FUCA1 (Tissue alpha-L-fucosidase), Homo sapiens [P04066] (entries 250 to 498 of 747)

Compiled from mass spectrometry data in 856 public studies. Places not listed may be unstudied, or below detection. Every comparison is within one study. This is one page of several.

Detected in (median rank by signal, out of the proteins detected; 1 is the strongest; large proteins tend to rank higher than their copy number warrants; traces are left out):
- sonicate fluid	no. 1500 of 2700 (1 study)
- meninges	no. 1700 of 3100 (1 study)
- RPTEC/TERT1 cells	no. 1700 of 3300 (2 studies, 1500 to 1900)
- double-positive cells	no. 2300 of 5800 (1 study)
- KURAMOCHI cells	no. 2100 of 5100 (1 study)
- bone marrow plasma cells	no. 2100 of 4900 (2 studies, 2000 to 2200)
- AML cells	no. 2300 of 5700 (3 studies, 1900 to 3100)
- 22Rv1 cells	no. 2300 of 6000 (5 studies, 1700 to 3600)
- NCI-H292 cells	no. 1400 of 2000 (1 study)
- infrarenal aorta	no. 1500 of 2300 (1 study)
- RMG-1 cells	no. 1600 of 2500 (1 study)
- femoral artery	no. 1900 of 3600 (1 study)
- pancreas	no. 2400 of 6200 (3 studies, 2100 to 3000)
- cardiac microtissue	no. 1800 of 3300 (1 study)
- amnion	no. 1400 of 2100 (1 study)
- PC-3 cells	no. 2600 of 6900 (3 studies, 1800 to 4400)
- endothelial colony forming cells	no. 2900 of 8300 (1 study)
- skeletal muscle	no. 1900 of 3800 (2 studies, 1800 to 2000)
- BT-474 cells	no. 2500 of 6100 (3 studies, 2300 to 4100)
- pancreatic cancer cells	no. 2500 of 6300 (3 studies, 2400 to 5200)
- pancreatic stroma	no. 2300 of 5300 (1 study)
- cholangiocytes	no. 2700 of 7500 (1 study)
- left ventricle myocardium	no. 1600 of 2700 (1 study)
- gingival crevicular fluid (Homo sapiens with microbial community)	no. 1600 of 2500 (1 study)
- pluripotent stem cells	no. 2400 of 5600 (1 study)
- U251 cells	no. 2400 of 5400 (1 study)
- U-937 cells	no. 2500 of 5800 (5 studies, 1900 to 3700)
- stem cell-derived cardiomyocyte aggregates	no. 2100 of 4000 (1 study)
- limbal epithelial stem cells	no. 2100 of 4100 (1 study)
- neutrophils	no. 1800 of 3100 (4 studies, 1100 to 2200)
- SaOS-2 cells	no. 2400 of 5400 (2 studies, 380 to 4400)
- hESC-derived organoids	no. 2800 of 7200 (1 study)
- cortical organoids	no. 2300 of 4900 (3 studies, 1100 to 3000)
- diffuse intrinsic pontine glioma cells	no. 2100 of 4100 (1 study)
- placenta barrier model	no. 2800 of 7000 (1 study)
- leukemic stem/progenitor cells	no. 3000 of 7800 (1 study)
- low-grade serous ovarian cancer cells	no. 1900 of 3400 (1 study)
- soleus muscle	no. 2000 of 3600 (1 study)
- honeycomb cyst airway	no. 2000 of 3500 (1 study)
- heart left ventricle	no. 2500 of 5600 (2 studies, 1900 to 3100)
- T47D cells	no. 2500 of 5600 (5 studies, 1900 to 3900)
- B cells	no. 2400 of 4900 (2 studies, 520 to 4200)
- Flp-In T-REx 293 cells	no. 3100 of 8300 (1 study)
- stem cell-derived islets	no. 2300 of 4700 (1 study)
- hepatic stellate cells	no. 2700 of 6400 (1 study)
- cerebral cortex	no. 2700 of 6100 (2 studies, 2600 to 2800)
- mammary epithelial and breast cancer cell lines	no. 2300 of 4300 (1 study)
- transplanted colon organoids	no. 2800 of 6700 (1 study)
- cartilage chondrocytes	no. 1900 of 3100 (1 study)
- pancreatic tumor epithelium	no. 2000 of 3200 (1 study)
- SK-MEL-28 cells	no. 2900 of 7000 (2 studies, 1400 to 4400)
- NB4 cells	no. 2400 of 4900 (2 studies, 1700 to 3200)
- myotubes	no. 2400 of 4800 (1 study)
- mesenchymal stem cells	no. 1900 of 3000 (2 studies, 1900 to 2000)
- skin organoid epidermis	no. 3000 of 7100 (1 study)
- OV231 cells	no. 3000 of 7200 (1 study)
- LS180 cells	no. 3700 of 11000 (1 study)
- MNT-1 cells	no. 2700 of 5800 (2 studies, 2400 to 3000)
- HEL92.1.7 cells	no. 2700 of 5800 (1 study)
- MCF-7 cells	no. 2800 of 6400 (18 studies, middle half 2300 to 3500)
- PL-21 cells	no. 2700 of 5700 (1 study)
- MOLM-13 cells	no. 3100 of 7600 (2 studies, 2900 to 3300)
- MCF7 and T47D cells	no. 3000 of 7400 (1 study)
- AGS cells	no. 2600 of 5300 (3 studies, 2100 to 3100)
- SK-HEP-1 cells	no. 2100 of 3600 (1 study)
- KGN cells	no. 2300 of 4100 (3 studies, 2000 to 2400)
- T24 cells	no. 3200 of 7700 (2 studies, 2800 to 3500)
- coronary artery smooth muscle cells	no. 2200 of 3600 (2 studies, 2100 to 2200)
- A549 cells (Homo sapiens with Influenza A virus)	no. 3400 of 8800 (2 studies, 2800 to 4000)
- brain endothelial cells	no. 3300 of 8500 (1 study)
- iPSC-derived cortical neurons	no. 2700 of 5500 (2 studies, 1100 to 4300)
- bronchial epithelial cells	no. 2500 of 4600 (2 studies, 1800 to 3100)
- HEK293 Flp-In cells	no. 3300 of 8400 (1 study)
- BT-20 cells	no. 2800 of 6000 (2 studies, 2400 to 3300)
- iris	no. 1900 of 2800 (1 study)
- CD34+ bone marrow cells	no. 2300 of 4100 (1 study)
- Panc-1 cells	no. 3300 of 7800 (3 studies, 2800 to 5300)
- testis	no. 2800 of 5700 (1 study)
- HAP1 cells	no. 3100 of 7100 (8 studies, middle half 2800 to 3500)
- peripheral blood mononuclear cells	no. 2900 of 6300 (3 studies, 1900 to 4000)
- WM239A cells	no. 3100 of 7200 (1 study)
- Caco-2 cells	no. 2700 of 5200 (3 studies, 2700 to 3700)
- thoracic aorta	no. 3100 of 6800 (1 study)
- HPAF-II cells	no. 2600 of 4900 (1 study)
- gastric cancer cell lines	no. 3300 of 7500 (1 study)
- intermediate monocytes	no. 2400 of 4100 (1 study)
- lentoid bodies	no. 3500 of 8700 (1 study)
- SeAx cells	no. 2200 of 3500 (1 study)
- MDA-MB-468 cells	no. 3100 of 6700 (3 studies, 1900 to 5500)
- neuroepithelial stem cells	no. 2200 of 3200 (1 study)
- telencephalic organoids	no. 2900 of 5900 (1 study)
- LP-1 cells	no. 3400 of 8100 (1 study)
- KM12 cells	no. 2800 of 5500 (2 studies, 2600 to 3000)
- U2OS cells	no. 3300 of 7300 (6 studies, 1900 to 4400)
- MV4-11 cells	no. 3200 of 7000 (4 studies, 1000 to 3400)
- LS1034 cells	no. 3400 of 7900 (1 study)
- KBM-7 cells	no. 3300 of 7500 (1 study)
- DKFZ-BT66 cells	no. 2900 of 5700 (1 study)
- pericytes	no. 3100 of 6500 (1 study)
- HEK293T cells	no. 3200 of 7100 (21 studies, middle half 2700 to 3500)
- GAMG cells	no. 3200 of 6600 (1 study)
- paraganglioma	no. 2300 of 3500 (1 study)
- Kasumi-1 cells	no. 2500 of 4200 (1 study)
- HEK293 cells	no. 3300 of 7100 (25 studies, middle half 2400 to 4200)
- prostate cancer cells	no. 3600 of 8400 (2 studies, 3000 to 4300)
- SK-N-SH cells (Homo sapiens with Severe acute respiratory syndrome coronavirus 2)	no. 2700 of 4600 (1 study)
- iPSC-derived neural cells	no. 3600 of 8300 (1 study)
- SH-SY5Y cells	no. 3600 of 8000 (10 studies, middle half 2700 to 4200)
- mesangial cells	no. 3300 of 6800 (1 study)
- peripheral blood leukemia cells	no. 3000 of 5600 (3 studies, 2700 to 3500)
- A431 cells	no. 3500 of 7900 (1 study)
- heart	no. 2600 of 4300 (2 studies, 2500 to 2800)
- SW620 cells	no. 3300 of 6800 (3 studies, 2700 to 4000)
- cardiac organoids	no. 2900 of 5200 (2 studies, 2300 to 3500)
- substantia nigra	no. 2800 of 5000 (2 studies, 2600 to 3100)
- stem cell-derived cerebral organoids	no. 3000 of 5600 (1 study)
- dental pulp stem cells	no. 2700 of 4400 (1 study)
- iPSC-derived astrocytes (Homo sapiens with JC polyomavirus)	no. 3600 of 7600 (1 study)
- CD34+ hematopoietic stem/progenitor cells	no. 3400 of 7000 (1 study)
- naive pluripotent stem cells	no. 2700 of 4300 (1 study)
- HCT-15 cells	no. 3200 of 5900 (2 studies, 2600 to 3800)
- GP2d cells	no. 3300 of 6200 (1 study)
- liver spheroids	no. 3200 of 5900 (1 study)
- SiHa cells (Homo sapiens with Human papillomavirus type 16)	no. 2600 of 3900 (1 study)
- Ewing sarcoma xenograft tumors (Homo sapiens with Mus musculus)	no. 3100 of 5600 (1 study)
- NCI-H660 cells	no. 4100 of 9500 (1 study)
- Ramos cells	no. 3400 of 6600 (1 study)
- SK-BR-3 cells	no. 3200 of 5600 (1 study)
- embryoid bodies	no. 4200 of 9500 (1 study)
- head and neck squamous cell carcinoma tumor	no. 4100 of 9200 (1 study)
- umbilical vein endothelial cells	no. 3200 of 5600 (2 studies, 3200 to 3300)
- NCI-H929 cells	no. 4000 of 8500 (1 study)
- Caco-2 cells (Homo sapiens with Severe acute respiratory syndrome coronavirus 2)	no. 3700 of 7400 (1 study)
- UT-7 cells	no. 3300 of 5900 (1 study)
- cultured cancer cells	no. 4000 of 8300 (1 study)
- N/TERT-1 keratinocytes	no. 3600 of 6900 (1 study)
- SET-2 cells	no. 3300 of 5900 (1 study)
- Flp-In 293 cells	no. 3800 of 7700 (1 study)
- MDA-MB-231 cells	no. 3600 of 6600 (7 studies, 510 to 4500)
- NCI-H1568 cells	no. 3700 of 7200 (1 study)
- HCC1937 cells	no. 2800 of 4100 (1 study)
- peripheral blood AML blasts	no. 3300 of 5500 (1 study)
- SK-MEL-2 cells	no. 4000 of 8000 (1 study)
- LGG275 astrocytoma cells	no. 3200 of 5300 (1 study)
- MCF10A cells	no. 4000 of 8300 (2 studies, 3400 to 4700)
- gingival fibroblasts (Homo sapiens with Human alphaherpesvirus 1)	no. 3200 of 5200 (1 study)
- DAOY cells	no. 3500 of 5900 (2 studies, 3300 to 3600)
- HCT116 cells	no. 3700 of 6700 (16 studies, middle half 3000 to 3900)
- HFFF-TERT fibroblasts (Homo sapiens with Vaccinia virus)	no. 3900 of 7200 (1 study)
- bronchial epithelial cells (Homo sapiens with Severe acute respiratory syndrome-related coronavirus)	no. 3400 of 5400 (1 study)
- anterior lens capsule	no. 3400 of 5500 (1 study)
- A-498 cells	no. 3900 of 7400 (1 study)
- A375 cells	no. 4100 of 8000 (4 studies, 3600 to 4400)
- CD4+CCR6+ T cells	no. 3200 of 5000 (1 study)
- THP-1 cells	no. 3600 of 6100 (3 studies, 3000 to 4000)
- OE33 cells	no. 3400 of 5500 (1 study)
- Jurkat cells	no. 4000 of 7500 (8 studies, middle half 3600 to 5100)
- A673 cells	no. 3700 of 6300 (1 study)
- KM12L4a cells	no. 3500 of 5600 (1 study)
- 293T cells	no. 4000 of 7600 (1 study)
- iPSC-derived cardiomyocytes	no. 3800 of 6500 (3 studies, 1400 to 4000)
- 293T cells (Homo sapiens with Severe acute respiratory syndrome coronavirus 2)	no. 4100 of 7600 (1 study)
- A2780 cells	no. 4000 of 7300 (1 study)
- HFFF-TERT fibroblasts	no. 3900 of 7000 (1 study)
- A549 cells	no. 4000 of 7300 (12 studies, middle half 3000 to 4400)
- induced neurons	no. 3600 of 5900 (5 studies, 1500 to 4000)
- PLB-985 cells	no. 3700 of 5900 (1 study)
- H1299 cells	no. 4100 of 7500 (2 studies, 3400 to 4900)
- KG-1 cells	no. 3700 of 6000 (1 study)
- medulloblastoma tumor	no. 4400 of 8300 (1 study)
- OVSAHO cells	no. 3400 of 5000 (1 study)
- HFFF-TERT fibroblasts (Homo sapiens with Human betaherpesvirus 5)	no. 4000 of 7000 (2 studies, 3900 to 4200)
- MFM223 and MDA-MB-231 cells	no. 4000 of 6900 (1 study)
- induced pluripotent stem cells	no. 4300 of 7800 (6 studies, 1800 to 5300)
- SUM159PT cells	no. 3800 of 6000 (2 studies, 3200 to 4300)
- medulloblastoma	no. 4300 of 7700 (2 studies, 4200 to 4300)
- right atrium	no. 3500 of 5200 (1 study)
- CD8+ CAR-T cells	no. 3900 of 6400 (1 study)
- pericytes (Homo sapiens with Human immunodeficiency virus 1 with Severe acute respiratory syndrome coronavirus 2)	no. 4000 of 6500 (1 study)
- neural progenitor cells	no. 4000 of 6500 (2 studies, 2900 to 5100)
- Ishikawa cells	no. 4100 of 6800 (1 study)
- MIA PaCa-2 cells	no. 4600 of 8600 (1 study)
- SEM cells	no. 4500 of 8100 (1 study)
- bronchial epithelial cells (Homo sapiens with Severe acute respiratory syndrome coronavirus 2)	no. 3700 of 5400 (1 study)
- JeKo-1 cells	no. 3700 of 5500 (1 study)
- pericytes (Homo sapiens with Severe acute respiratory syndrome coronavirus 2)	no. 4100 of 6500 (1 study)
- Huh7 cells	no. 4400 of 7400 (7 studies, 2500 to 5000)
- lymphoma cell lines	no. 4900 of 9100 (1 study)
- RC-K8 cells	no. 4500 of 7800 (1 study)
- A549-ACE2 cells	no. 4000 of 6300 (1 study)
- NCI-H2030 cells	no. 4100 of 6500 (2 studies, 3500 to 4800)
- tumor	no. 4100 of 6200 (1 study)
- Huh7 cells (Homo sapiens with MERS coronavirus)	no. 4300 of 6900 (1 study)
- HFFF2 cells	no. 4200 of 6700 (1 study)
- OCI-AML2 cells	no. 4100 of 6100 (1 study)
- OCI-AML5 cells	no. 4000 of 5900 (1 study)
- JJN-3 cells	no. 4800 of 8400 (1 study)
- luminal progenitor cells	no. 4000 of 5800 (1 study)
- EBC-1 cells	no. 4400 of 7100 (1 study)
- RS4;11 cells	no. 4100 of 5800 (1 study)
- KG-1a cells	no. 4100 of 6000 (1 study)
- Huh7 cells (Homo sapiens with Severe acute respiratory syndrome coronavirus 2)	no. 4600 of 7600 (1 study)
- LM2 cells	no. 4500 of 7100 (1 study)
- A549-ACE2 cells (Homo sapiens with Severe acute respiratory syndrome coronavirus 2)	no. 4200 of 6300 (1 study)
- white matter	no. 4500 of 6900 (1 study)
- HPAC cells	no. 4200 of 6100 (1 study)
- LPS141 cells	no. 5000 of 8200 (1 study)
- embryonic stem cells	no. 5200 of 9000 (3 studies, 4600 to 5600)
- U1 cells (Homo sapiens with Human immunodeficiency virus 1)	no. 4400 of 6400 (1 study)
- Huh7 cells (Homo sapiens with SARS coronavirus)	no. 4500 of 6500 (1 study)
- OV81.2 cells	no. 4700 of 7200 (1 study)
- H460 cells	no. 4500 of 6500 (1 study)
- Ewing sarcoma cells	no. 4800 of 7300 (1 study)
- HFFF2 cells (Homo sapiens with Human betaherpesvirus 5)	no. 4700 of 6800 (1 study)
- D283 Med cells	no. 5600 of 9600 (1 study)
- RKO cells	no. 4900 of 7300 (1 study)
- OPM-2 cells	no. 5200 of 8100 (1 study)
- foreskin fibroblasts	no. 5600 of 9000 (1 study)
- MEL202 R625G-DEG cells	no. 5300 of 7900 (1 study)
- prefrontal cortex	no. 5600 of 8500 (1 study)
- urothelial cells (Homo sapiens with BK polyomavirus)	no. 5300 of 7500 (1 study)
- HT-1080 cells	no. 5600 of 8200 (1 study)
- PSN1 cells	no. 5900 of 8900 (1 study)

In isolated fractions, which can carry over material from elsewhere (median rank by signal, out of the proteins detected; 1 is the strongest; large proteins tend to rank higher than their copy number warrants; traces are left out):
- HEK293T cells, lysosomes	no. 58 of 2700 (1 study)
- H3255 cells, culture medium	no. 49 of 840 (1 study)
- nasal epithelial cells, mucus	no. 180 of 4000 (1 study)
- K562 cells, lysosomes	no. 180 of 3700 (1 study)
- PANC-1 cells, culture medium	no. 110 of 1200 (1 study)
- colorectal cancer organoids, culture medium	no. 210 of 3700 (1 study)
- MHCC97L cells, culture medium	no. 120 of 1100 (1 study)
- bronchial epithelial cells, mucus	no. 250 of 4000 (1 study)
- Capan-2 cells, culture medium	no. 99 of 560 (1 study)
- circulating angiogenic cells, culture medium	no. 160 of 1100 (1 study)
- A549 cells, late endosomes (Homo sapiens with Influenza A virus)	no. 460 of 7200 (1 study)
- HCC4011 cells, culture medium	no. 160 of 850 (1 study)
- spinal microtissues, culture medium	no. 170 of 830 (1 study)
- MDA-MB-231 cells, culture medium	no. 340 of 2700 (3 studies, 240 to 490)
- K562 cells, lysosomal insoluble fraction	no. 400 of 3600 (1 study)
- blood serum, depleted of abundant proteins	no. 200 of 840 (2 studies, 160 to 230)
- SW480 cells, culture medium	no. 520 of 5100 (1 study)
- blood plasma, depleted of abundant proteins	no. 280 of 1300 (4 studies, 200 to 360)
- bronchoalveolar lavage fluid, depleted of abundant proteins	no. 320 of 1700 (1 study)
- HCC4006 cells, culture medium	no. 260 of 850 (1 study)
- pancreatic ductal adenocarcinoma cells, secretome	no. 520 of 3100 (1 study)
- HEK293 cells, culture medium	no. 330 of 1300 (1 study)
- BxPC-3 cells, culture medium	no. 520 of 2600 (1 study)
- cerebrospinal fluid, bead-enriched fraction	no. 410 of 1500 (1 study)
- pancreatic cancer cell lines, culture medium	no. 450 of 1800 (1 study)
- urine, extracellular vesicles	no. 620 of 2700 (3 studies, 420 to 640)